# Salmo salar Glutathione S-transferase (LOC106612563)

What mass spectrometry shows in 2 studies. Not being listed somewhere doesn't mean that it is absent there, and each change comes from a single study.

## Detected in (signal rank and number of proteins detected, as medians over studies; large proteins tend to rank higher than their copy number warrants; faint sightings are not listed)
telencephalon — #1200 of 9700 (1 study)
skin mucus — #370 of 860 (1 study)
pituitary gland — #1600 of 9400 (1 study)
medulla oblongata — #1700 of 9100 (1 study)
optic tectum — #2100 of 9400 (1 study)
cerebellum — #2700 of 9300 (1 study)